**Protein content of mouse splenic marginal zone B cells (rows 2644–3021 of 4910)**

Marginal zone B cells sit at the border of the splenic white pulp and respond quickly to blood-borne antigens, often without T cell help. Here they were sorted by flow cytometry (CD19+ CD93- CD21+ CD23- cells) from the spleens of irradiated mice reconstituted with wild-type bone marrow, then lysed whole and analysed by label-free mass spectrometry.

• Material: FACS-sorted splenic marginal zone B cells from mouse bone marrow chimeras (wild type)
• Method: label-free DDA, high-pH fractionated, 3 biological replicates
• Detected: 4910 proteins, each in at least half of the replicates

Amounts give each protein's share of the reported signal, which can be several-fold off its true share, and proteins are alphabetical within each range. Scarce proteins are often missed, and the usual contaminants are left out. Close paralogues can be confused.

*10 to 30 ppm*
Abcb10; Abcf3; Abhd6; Abitram; Abr; Acadsb; Adar; Adnp; Alg5; Alg8; Ankle2; Anxa2; Ap2a2; Ap4m1; Apaf1.
Arfgap1; Arfgef2; Arhgap15; Arl14ep; Arl2; Armc8; Asf1a; Atad2; Atf7ip; Atxn3; Auh; B4galnt1; Bag6; Bcs1l; Bloc1s3.
Brd3; C3; Cab39l; Camk1d; Carm1; Cars1; Cars2; Cbll1; Ccdc25; Ccdc93; Cd84; Cdc16; Cdh17; Cdk2; Cdyl2.
Champ1; Chm; Chp1; Cisd3; Clns1a; Clp1; Cnot2; Cnot9; Coasy; Cobll1; Colgalt1; Commd5; Comt; Cops7b; Coq5.
Cpsf4; Ctps1; Cul2; Custos; Cxxc5; Cyfip1; Cyp39a1; Dap3; Daxx; Dcaf7; Dcp1a; Dda1; Ddx51; Ddx55; Ddx59.
Dennd3; Derl1; Dhfr; Dhx29; Dhx37; Dhx38; Dip2b; Dnah12; Dnajb6; Dnajc11; Dnajc3; Dok1; Dpm3; Ears2; Ecpas.
Efl1; Ehmt2; Eif2b1; Eif2d; Eif4ebp2; Eif4g3; Elp2; Emc4; Enoph1; Ercc1; Ercc4; Ergic1; Exog; F13a1; Faf1.
Fahd2a; Fam136a; Fam162a; Fech; Fgfr1op2; Fli1; Fubp3; Fundc2; Fyttd1; Gabpb1; Gabpb2; Galnt1; Gbp5; Gbp7; Gfm1.
Gfm2; Gga1; Glmp; Gmds; Gna13; Gne; Gnpnat1; Gpalpp1; Grwd1; Gsk3a; Gsr; Gtf2a2; Gtf2i; Gtf3c3; Gys1.
Hagh; Hars2; Hccs; Helz2; Hexa; Hibadh; Hk2; Hmg20a; Iglc2/Iglc3; Ikbkg; Ints14; Ints5; Ints8; Ints9; Irak3.
Irf9; Isoc2a; Itgb1bp1; Itpr1; Kat6a; Kdm1a; Klc1; Klc4; Klf13; Klhl14; Lemd3; Lig3; Lrba; Lrch1; Luc7l.
Ly9; Lyst; Macrod1; Mad1l1; Mafk; Man1a1; Map4k2; Mark2; Mcat; Mcrip1; Mcu; Mef2c; Mettl14; Mgat1; Mia3.
Mier1; Mix23; Mms19; Mmut; Mob2; Mob3a; Mrpl16; Mrpl19; Mrpl3; Mrpl32; Mrpl34; Mrpl53; Mrpl9; Mrps27; Mrps30.
Mrps35; Msi2; Mta3; Myd88; Mydgf; Naa10; Naa40; Nadk2; Napsa; Nck1; Ncor1; Ndufaf3; Ndufb6; Nelfe; Nemf.
Nfatc2ip; Nfkbib; Nfyc; Nipbl; Nisch; Nit1; Nle1; Nol10; Nol7; Nomo1; Nosip; Nqo2; Nrm; Nsmce3; Nudt8.
Nup88; Nvl; Oasl1; Oga; Oxsm; Paip1; Parp2; Parp9; Pdlim5; Pef1; Pex5; Pfkfb3; Phf1; Pias1; Pigt.
Pik3r1; Pip4k2c; Pip5k1c; Pithd1; Pno1; Poglut1; Polr1f; Polr2d; Polr3b; Ppcs; Ppil3; Ppox; Ppp2r1b; Ppp2r5d; Praf2.
Prcp; Prkar2a; Prkrip1; Prmt3; Prrc2a; Psat1; Psd4; Ptrhd1; Pum2; Pus10; Pwp1; Pxk; Q6PIU9 (Uncharacterized protein FLJ45252 homolog); Q8VE95 (UPF0598 protein C8orf82 homolog); Q9CRC3 (UPF0235 protein C15orf40 homolog).
Rab3gap2; Rab9a; Rad1; Rala; Rbck1; Rbpj; Rcor1; Rexo4; Rfc4; Rfx1; Rfx7; Rgs19; Riox1; Ripor2; Rnaseh2a.
Rnf126; Rnf31; Rngtt; Rraga/Rragb; Rrp8; Rsbn1l; Sap30bp; Sco1; Sdhd; Sema4d; Serf2; Serpinb9; Sf3b5; Siglec10; Sin3b.
Slamf6; Slc39a7; Slirp; Slu7; Smc5; Smc6; Snx17; Snx20; Soat1; Sp2; Spag9; Spg21; Spryd4; Ss18; Stat5b.
Strip1; Sts; Stx18; Stx8; Suds3; Syvn1; Taf10; Taf6; Taf9; Tapt1; Tbc1d15; Tbk1; Tbl2; Tcirg1; Terf1.
Tlk2; Tmem230; Tmem33; Tmppe; Tmx2; Tpk1; Tpm1; Trappc12; Trim65; Trmt10c; Trrap; Twf1; Txn2; Ube2g1; Ube2z.
Ubp1; Ubqln4; Uckl1; Unc13d; Upf2; Urb1; Urod; Usp3; Utp3; Vamp3; Vars2; Vcpip1; Vkorc1l1; Vps16; Vps33a.
Vps33b; Vps39; Washc1; Wdr70; Wdr73; Wdr89; Wdr91; Wiz; Wrnip1; Xrn1; Zc3h13; Zc3hc1; Zcchc17; Zfand1; Znf148.
Znf326; Znf592; Znf622.